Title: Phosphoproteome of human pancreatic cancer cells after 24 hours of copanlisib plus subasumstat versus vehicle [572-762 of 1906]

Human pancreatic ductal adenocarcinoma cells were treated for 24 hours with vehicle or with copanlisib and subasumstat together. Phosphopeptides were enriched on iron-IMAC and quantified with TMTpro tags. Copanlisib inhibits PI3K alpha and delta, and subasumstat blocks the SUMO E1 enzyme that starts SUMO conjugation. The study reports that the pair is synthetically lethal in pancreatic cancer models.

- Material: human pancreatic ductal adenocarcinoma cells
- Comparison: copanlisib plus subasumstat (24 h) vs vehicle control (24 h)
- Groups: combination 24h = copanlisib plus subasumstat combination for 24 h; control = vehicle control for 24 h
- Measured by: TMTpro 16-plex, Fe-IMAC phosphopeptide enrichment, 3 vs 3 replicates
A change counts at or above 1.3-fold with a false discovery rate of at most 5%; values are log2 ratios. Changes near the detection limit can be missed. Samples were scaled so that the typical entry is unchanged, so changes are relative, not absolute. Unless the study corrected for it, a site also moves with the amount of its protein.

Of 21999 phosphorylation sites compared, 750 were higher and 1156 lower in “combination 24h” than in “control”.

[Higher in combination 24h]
- Ras-related protein Rab-6A (RAB6A S184) [P20340]: +1.0, 3/3 agree
- Complex I assembly factor ACAD9, mitochondrial (ACAD9 S337) [Q9H845]: +1.0, 3/3 agree
- H(+)/Cl(-) exchange transporter 5 (CLCN5 S58) [P51795]: +1.0, 3/3 agree
- Ras-specific guanine nucleotide-releasing factor RalGPS2 (RALGPS2 S296) [Q86X27]: +1.0, 2/2 agree
- Peroxisomal 2,4-dienoyl-CoA reductase [(3E)-enoyl-CoA-producing] (DECR2 S287) [Q9NUI1]: +1.0, 3/3 agree
- Interferon gamma receptor 2 (IFNGR2 S324) [P38484]: +1.0, 3/3 agree
- Caspase-8 (CASP8 S21) [Q14790]: +1.0, 2/2 agree
- Nucleoprotein TPR (TPR T2116) [P12270]: +1.0, 3/3 agree
- Histone-lysine N-methyltransferase EZH2 (EZH2 S366) [Q15910]: +1.0, 3/3 agree
- ATP-dependent zinc metalloprotease YME1L1 (YME1L1 S246) [Q96TA2]: +1.0, 3/3 agree
- Interferon regulatory factor 2-binding protein 1 (IRF2BP1 S66) [Q8IU81]: +1.0, 3/3 agree
- Histone-lysine N-methyltransferase NSD2 (NSD2 S614) [O96028]: +1.0, 3/3 agree
- Ataxin-1-like (ATXN1L T330) [P0C7T5]: +1.0, 3/3 agree
- Protein FAM91A1 (FAM91A1 S332) [Q658Y4]: +1.0, 3/3 agree
- Poly(A)-specific ribonuclease PARN (PARN S628) [O95453]: +1.0, 3/3 agree
- Polypyrimidine tract-binding protein 3 (PTBP3 S454) [O95758]: +1.0, 3/3 agree
- A-kinase anchor protein 9 (AKAP9 S3842) [Q99996]: +1.0, 3/3 agree
- Sequestosome-1 (SQSTM1 S291) [Q13501]: +1.0, 2/2 agree
- Melanophilin (MLPH S223) [Q9BV36]: +1.0, 3/3 agree
- Heterogeneous nuclear ribonucleoprotein M (HNRNPM S397) [P52272]: +1.0, 3/3 agree
- Microtubule-actin cross-linking factor 1, isoforms 6/7 (MACF1 S356) [O94854]: +1.0, 3/3 agree
- Secretogranin-2 (SCG2 S555) [P13521]: +1.0, 2/2 agree
- Mitochondrial import inner membrane translocase subunit Tim21 (TIMM21 S151) [Q9BVV7]: +1.0, 3/3 agree
- TP53-binding protein 1 (TP53BP1 T302) [Q12888]: +1.0, 3/3 agree
- Heat shock protein 105 kDa (HSPH1 S510) [Q92598]: +1.0, 3/3 agree
- N(6)-adenosine-methyltransferase catalytic subunit METTL3 (METTL3 S50) [Q86U44]: +1.0, 3/3 agree
- Mitogen-activated protein kinase kinase kinase 11 (MAP3K11 S780) [Q16584]: +1.0, 3/3 agree
- Pleckstrin homology domain-containing family G member 5 (PLEKHG5 S193) [O94827]: +1.0, 3/3 agree
- Remodeling and spacing factor 1 (RSF1 S224) [Q96T23]: +1.0, 3/3 agree
- Sorting nexin-6 (SNX6 S116) [Q9UNH7]: +1.0, 3/3 agree
- Nuclear pore complex protein Nup98-Nup96 (NUP98 S1064) [P52948]: +1.0, 3/3 agree
- LIM domain only protein 7 (LMO7 S751) [Q8WWI1]: +1.0, 3/3 agree
- Cyclin-G-associated kinase (GAK S73) [O14976]: +1.0, 3/3 agree
- Zinc finger protein 609 (ZNF609 S379) [O15014]: +1.0, 3/3 agree
- Endothelin-converting enzyme 1 (ECE1 S34) [P42892]: +1.0, 3/3 agree
- Sequestosome-1 (SQSTM1 S361) [Q13501]: +1.0, 3/3 agree
- Remodeling and spacing factor 1 (RSF1 S223) [Q96T23]: +1.0, 3/3 agree
- Serine incorporator 1 (SERINC1 T347) [Q9NRX5]: +1.0, 3/3 agree
- Apoptosis-inducing factor 1, mitochondrial (AIFM1 S100) [O95831]: +1.0, 3/3 agree
- SH2 domain-containing protein 5 (SH2D5 S197) [Q6ZV89]: +1.0, 2/2 agree
- Melanophilin (MLPH S226) [Q9BV36]: +1.0, 3/3 agree
- Nuclear protein MDM1 (MDM1 S356) [Q8TC05]: +1.0, 3/3 agree
- BCL2/adenovirus E1B 19 kDa protein-interacting protein 3-like (BNIP3L S120) [O60238]: +1.0, 3/3 agree
- 2-oxoisovalerate dehydrogenase subunit alpha, mitochondrial (BCKDHA S347) [P12694]: +1.0, 3/3 agree
- Nuclear pore complex protein Nup153 (NUP153 T388) [P49790]: +1.0, 3/3 agree
- Nuclear autoantigen Sp-100 (SP100 S476) [P23497]: +1.0, 3/3 agree
- Membrane-bound acylglycerophosphatidylinositol O-acyltransferase MBOAT7 (MBOAT7 S285) [Q96N66]: +1.0, 3/3 agree
- Poly(A)-specific ribonuclease PARN (PARN T341) [O95453]: +0.9, 2/2 agree
- Heterogeneous nuclear ribonucleoprotein L (HNRNPL S544) [P14866]: +0.9, 2/2 agree
- Zinc finger protein 280C (ZNF280C S80) [Q8ND82]: +0.9, 3/3 agree
- Sodium-dependent phosphate transporter 1 (SLC20A1 S269) [Q8WUM9]: +0.9, 3/3 agree
- Transmembrane protein 179B (TMEM179B S205) [Q7Z7N9]: +0.9, 3/3 agree
- Neurotensin receptor type 1 (NTSR1 S401 and/or S404) [P30989]: +0.9, 2/2 agree
- Cip1-interacting zinc finger protein (CIZ1 S868) [Q9ULV3]: +0.9, 3/3 agree
- Insulin-like growth factor 2 mRNA-binding protein 3 (IGF2BP3 T148) [O00425]: +0.9, 3/3 agree
- Solute carrier family 41 member 3 (SLC41A3 T49) [Q96GZ6]: +0.9, 3/3 agree
- Sorting nexin-14 (SNX14 S487) [Q9Y5W7]: +0.9, 3/3 agree
- Coiled-coil domain-containing protein 9B (CCDC9B S55) [Q6ZUT6]: +0.9, 3/3 agree
- Heterogeneous nuclear ribonucleoproteins A2/B1 (HNRNPA2B1 T159) [P22626]: +0.9, 3/3 agree
- Nuclear pore complex protein Nup98-Nup96 (NUP98 S618) [P52948]: +0.9, 3/3 agree
- Endoplasmic reticulum-Golgi intermediate compartment protein 3 (ERGIC3 S116) [Q9Y282]: +0.9, 3/3 agree
- Armadillo repeat-containing X-linked protein 3 (ARMCX3 S70) [Q9UH62]: +0.9, 2/2 agree
- Bromodomain-containing protein 4 (BRD4 S1117) [O60885]: +0.9, 3/3 agree
- Rab11 family-interacting protein 5 (RAB11FIP5 S188) [Q9BXF6]: +0.9, 3/3 agree
- Bcl-2-associated transcription factor 1 (BCLAF1 S427) [Q9NYF8]: +0.9, 3/3 agree
- Calcineurin-binding protein cabin-1 (CABIN1 T12) [Q9Y6J0]: +0.9, 3/3 agree
- Putative uncharacterized protein MYH16 (MYH16 S842) [Q9H6N6]: +0.9, 3/3 agree
- Histone-lysine N-methyltransferase EZH2 (EZH2 S362) [Q15910]: +0.9, 3/3 agree
- Echinoderm microtubule-associated protein-like 3 (EML3 S156) [Q32P44]: +0.9, 3/3 agree
- Hepatoma-derived growth factor-related protein 3 (HDGFL3 S179) [Q9Y3E1]: +0.9, 3/3 agree
- Nucleolar MIF4G domain-containing protein 1 (NOM1 S589) [Q5C9Z4]: +0.9, 2/2 agree
- BCL2/adenovirus E1B 19 kDa protein-interacting protein 3-like (BNIP3L S168) [O60238]: +0.9, 3/3 agree
- Nuclear pore complex protein Nup153 (NUP153 S257) [P49790]: +0.9, 3/3 agree
- GRAM domain-containing protein 1B (GRAMD1B S274) [Q3KR37]: +0.9, 3/3 agree
- Sequestosome-1 (SQSTM1 S277) [Q13501]: +0.9, 2/2 agree
- La-related protein 1 (LARP1 S1056) [Q6PKG0]: +0.9, 3/3 agree
- Histone-lysine N-methyltransferase EZH2 (EZH2 S363) [Q15910]: +0.9, 3/3 agree
- UV excision repair protein RAD23 homolog B (RAD23B T155) [P54727]: +0.9, 3/3 agree
- Spliceosome RNA helicase DDX39B (DDX39B T20) [Q13838]: +0.9, 3/3 agree
- Melanophilin (MLPH T457) [Q9BV36]: +0.9, 3/3 agree
- Run domain Beclin-1-interacting and cysteine-rich domain-containing protein (RUBCN S197) [Q92622]: +0.9, 3/3 agree
- DNA excision repair protein ERCC-6 (ERCC6 S486 and/or S489) [A0A7P0T9G4]: +0.9, 3/3 agree
- Major vault protein (MVP S445) [Q14764]: +0.9, 2/2 agree
- Heterogeneous nuclear ribonucleoprotein M (HNRNPM S575) [P52272]: +0.9, 3/3 agree
- MICOS complex subunit MIC19 (CHCHD3 S29) [Q9NX63]: +0.9, 3/3 agree
- Inactive rhomboid protein 1 (RHBDF1 S390) [Q96CC6]: +0.9, 3/3 agree
- Melanophilin (MLPH S463) [Q9BV36]: +0.9, 3/3 agree
- Zinc finger protein 34 (ZNF34 S113) [Q8IZ26]: +0.9, 3/3 agree
- Annexin A1 (ANXA1 T216) [P04083]: +0.9, 3/3 agree
- DnaJ homolog subfamily B member 2 (DNAJB2 S313) [P25686]: +0.9, 3/3 agree
- Cell cycle and apoptosis regulator protein 2 (CCAR2 S569) [Q8N163]: +0.9, 3/3 agree
- Mitochondrial fission regulator 1-like (MTFR1L S103) [Q9H019]: +0.9, 3/3 agree
- Mediator of RNA polymerase II transcription subunit 13 (MED13 S1029) [Q9UHV7]: +0.9, 3/3 agree
- Endosome-associated-trafficking regulator 1 (ENTR1 S435) [Q96C92]: +0.9, 2/2 agree
- Diphthamide biosynthesis protein 1 (DPH1 S419) [Q9BZG8]: +0.9, 3/3 agree
- Heat shock protein HSP 90-beta (HSP90AB1 T104) [P08238]: +0.9, 3/3 agree

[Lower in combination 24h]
- HCG2044777 (PMF1-BGLAP S196) [U3KQ54]: -1.2, 3/3 agree
- RNA polymerase I-specific transcription initiation factor RRN3 (RRN3 S44) [Q9NYV6]: -1.2, 3/3 agree
- Heterogeneous nuclear ribonucleoprotein A3 (HNRNPA3 S14) [P51991]: -1.2, 3/3 agree
- Protein ELYS (AHCTF1 S2226) [Q8WYP5]: -1.2, 3/3 agree
- Proliferation marker protein Ki-67 (MKI67 S1617) [P46013]: -1.2, 2/2 agree
- E3 ubiquitin-protein ligase UHRF1 (UHRF1 T93) [Q96T88]: -1.2, 3/3 agree
- Endonuclease 8-like 3 (NEIL3 S461) [Q8TAT5]: -1.2, 3/3 agree
- UPF0711 protein C18orf21 (C18orf21 S152) [Q32NC0]: -1.2, 3/3 agree
- SIN3-HDAC complex-associated factor (SINHCAF T218) [Q9NP50]: -1.2, 3/3 agree
- Up-regulator of cell proliferation (URGCP S3) [Q8TCY9]: -1.2, 3/3 agree
- Claspin (CLSPN S1314) [Q9HAW4]: -1.2, 2/2 agree
- RRP15-like protein (RRP15 S226) [Q9Y3B9]: -1.2, 3/3 agree
- DNA (cytosine-5)-methyltransferase 1 (DNMT1 S127) [P26358]: -1.2, 3/3 agree
- Nuclear mitotic apparatus protein 1 (NUMA1 S1721) [Q14980]: -1.2, 3/3 agree
- COP9 signalosome complex subunit 8 (COPS8 S175) [Q99627]: -1.2, 2/2 agree
- Homeobox protein MSX-1 (MSX1 S136) [P28360]: -1.2, 2/2 agree
- SMC5-SMC6 complex localization factor protein 2 (SLF2 S317) [Q8IX21]: -1.2, 3/3 agree
- Tetratricopeptide repeat protein 4 (TTC4 S10) [O95801]: -1.2, 3/3 agree
- Eukaryotic translation initiation factor 4B (EIF4B S422) [P23588]: -1.2, 3/3 agree
- Ran GTPase-activating protein 1 (RANGAP1 S428) [P46060]: -1.2, 3/3 agree
- SMC5-SMC6 complex localization factor protein 2 (SLF2 S340) [Q8IX21]: -1.2, 3/3 agree
- E3 ubiquitin-protein ligase TRIP12 (TRIP12 S472) [A0A6Q8PHK0]: -1.2, 3/3 agree
- Retinoblastoma-associated protein (RB1 S811) [P06400]: -1.2, 3/3 agree
- DNA replication licensing factor MCM4 (MCM4 S26) [P33991]: -1.2, 3/3 agree
- Activating transcription factor 7-interacting protein 1 (ATF7IP S474) [Q6VMQ6]: -1.2, 3/3 agree
- Zinc finger protein 594 (ZNF594 S50) [Q96JF6]: -1.2, 3/3 agree
- Proliferation marker protein Ki-67 (MKI67 T1355) [P46013]: -1.2, 3/3 agree
- WIZ zinc finger (WIZ S996) [O95785]: -1.2, 3/3 agree
- Centrosomal protein of 72 kDa (CEP72 S404) [Q9P209]: -1.2, 2/2 agree
- DNA polymerase epsilon catalytic subunit A (POLE S1940) [Q07864]: -1.2, 3/3 agree
- Deoxynucleotidyltransferase terminal-interacting protein 2 (DNTTIP2 S21) [Q5QJE6]: -1.2, 3/3 agree
- Putative zinc finger protein 66 (ZNF66 S410) [Q6ZN08]: -1.2, 3/3 agree
- Claspin (CLSPN S808) [Q9HAW4]: -1.2, 3/3 agree
- Claspin (CLSPN S810) [Q9HAW4]: -1.2, 3/3 agree
- E3 ubiquitin-protein ligase UHRF1 (UHRF1 S639) [Q96T88]: -1.2, 3/3 agree
- Forkhead box protein K1 (FOXK1 S213) [P85037]: -1.2, 3/3 agree
- Telomere-associated protein RIF1 (RIF1 S2260) [Q5UIP0]: -1.2, 3/3 agree
- Centrosome-associated protein 350 (CEP350 S2115) [Q5VT06]: -1.2, 2/2 agree
- Proline/serine-rich coiled-coil protein 1 (PSRC1 S70) [Q6PGN9]: -1.2, 3/3 agree
- Calpastatin (CAST S366) [P20810]: -1.2, 3/3 agree
- Myb-binding protein 1A (MYBBP1A S1232) [Q9BQG0]: -1.2, 3/3 agree
- Pericentriolar material 1 (PCM1 S431) [Q15154]: -1.2, 3/3 agree
- Ribosome biogenesis protein NOP53 (NOP53 S93) [Q9NZM5]: -1.2, 3/3 agree
- DNA polymerase theta (POLQ S1786) [O75417]: -1.2, 3/3 agree
- Tyrosine-protein kinase BAZ1B (BAZ1B S189) [Q9UIG0]: -1.2, 3/3 agree
- Lethal(3)malignant brain tumor-like protein 3 (L3MBTL3 S670) [Q96JM7]: -1.2, 3/3 agree
- Small ubiquitin-related modifier 1 (SUMO1 S2) [P63165]: -1.2, 3/3 agree
- Histone-lysine N-methyltransferase SUV39H1 (SUV39H1 S391) [O43463]: -1.2, 3/3 agree
- DNA-dependent protein kinase catalytic subunit (PRKDC T2647) [P78527]: -1.2, 3/3 agree
- E3 SUMO-protein ligase RanBP2 (RANBP2 S1422) [P49792]: -1.2, 3/3 agree
- Caspase-2 (CASP2 S340) [P42575]: -1.2, 3/3 agree
- Cell division cycle-associated protein 2 (CDCA2 S936) [Q69YH5]: -1.2, 3/3 agree
- Cdc42 effector protein 4 (CDC42EP4 S142) [Q9H3Q1]: -1.2, 3/3 agree
- Tyrosine-protein kinase BAZ1B (BAZ1B S349) [Q9UIG0]: -1.2, 3/3 agree
- Ephrin-B1 (EFNB1 S287) [P98172]: -1.2, 3/3 agree
- PHD finger protein 20 (PHF20 S159) [Q9BVI0]: -1.2, 3/3 agree
- Rho GTPase-activating protein 11A (ARHGAP11A S718) [Q6P4F7]: -1.2, 3/3 agree
- Adenylate cyclase type 3 (ADCY3 S525) [O60266]: -1.2, 3/3 agree
- Thyrotroph embryonic factor (TEF S32) [Q10587]: -1.2, 3/3 agree
- Endoribonuclease Dicer (DICER1 S1160) [Q9UPY3]: -1.2, 3/3 agree
- Proliferation marker protein Ki-67 (MKI67 S2925) [P46013]: -1.2, 3/3 agree
- ATPase family AAA domain-containing protein 2 (ATAD2 S327) [Q6PL18]: -1.2, 3/3 agree
- Cell division cycle-associated protein 2 (CDCA2 S98) [Q69YH5]: -1.2, 3/3 agree
- Kinesin-like protein KIF20B (KIF20B S1588) [Q96Q89]: -1.2, 3/3 agree
- Protein AHNAK2 (AHNAK2 S593) [Q8IVF2]: -1.2, 3/3 agree
- Nucleolar MIF4G domain-containing protein 1 (NOM1 S334) [Q5C9Z4]: -1.1, 3/3 agree
- DNA polymerase theta (POLQ S1587) [O75417]: -1.1, 3/3 agree
- ATPase family AAA domain-containing protein 2 (ATAD2 S1283) [Q6PL18]: -1.1, 3/3 agree
- Treacle protein (TCOF1 S156) [Q13428]: -1.1, 3/3 agree
- Protein RRP5 homolog (PDCD11 S36) [Q14690]: -1.1, 3/3 agree
- U3 small nucleolar RNA-associated protein 14 homolog A (UTP14A S569) [Q9BVJ6]: -1.1, 3/3 agree
- Nucleolar and coiled-body phosphoprotein 1 (NOLC1 T610) [Q14978]: -1.1, 3/3 agree
- Rab3 GTPase-activating protein catalytic subunit (RAB3GAP1 S664) [Q15042]: -1.1, 3/3 agree
- Heat shock factor protein 1 (HSF1 T369) [Q00613]: -1.1, 3/3 agree
- N-acetyltransferase ESCO2 (ESCO2 S223) [Q56NI9]: -1.1, 3/3 agree
- Transcription factor 20 (TCF20 S1335) [Q9UGU0]: -1.1, 3/3 agree
- Mitotic checkpoint serine/threonine-protein kinase BUB1 (BUB1 S331) [O43683]: -1.1, 3/3 agree
- Denticleless protein homolog (DTL S490) [Q9NZJ0]: -1.1, 3/3 agree
- Retinoblastoma-associated protein (RB1 Y805) [P06400]: -1.1, 2/2 agree
- Mis18-binding protein 1 (MIS18BP1 S552) [Q6P0N0]: -1.1, 3/3 agree
- Histone acetyltransferase KAT7 (KAT7 T88) [O95251]: -1.1, 3/3 agree
- Alpha-taxilin (TXLNA S18) [P40222]: -1.1, 3/3 agree
- Enhancer of mRNA-decapping protein 3 (EDC3 T173) [Q96F86]: -1.1, 3/3 agree
- Proliferation marker protein Ki-67 (MKI67 S1546) [P46013]: -1.1, 3/3 agree
- Mitotic checkpoint serine/threonine-protein kinase BUB1 beta (BUB1B S543) [O60566]: -1.1, 3/3 agree
- Protein ECT2 (ECT2 T359) [Q9H8V3]: -1.1, 3/3 agree
- Transcription initiation factor TFIID subunit 7 (TAF7 S213) [Q15545]: -1.1, 3/3 agree
- H/ACA ribonucleoprotein complex subunit DKC1 (DKC1 S21) [O60832]: -1.1, 3/3 agree
- Activating molecule in BECN1-regulated autophagy protein 1 (AMBRA1 S639) [Q9C0C7]: -1.1, 3/3 agree
- Nucleophosmin (NPM1 S254) [P06748]: -1.1, 3/3 agree
- Hydroxymethylglutaryl-CoA synthase, cytoplasmic (HMGCS1 S495) [Q01581]: -1.1, 3/3 agree
- Cell division cycle-associated protein 3 (CDCA3 S29) [Q99618]: -1.1, 3/3 agree
- Retinoblastoma-associated protein (RB1 S807) [P06400]: -1.1, 3/3 agree
- Chloride channel CLIC-like protein 1 (CLCC1 S548) [Q96S66]: -1.1, 3/3 agree
- Kinesin-like protein KIF18B (KIF18B S662) [Q86Y91]: -1.1, 3/3 agree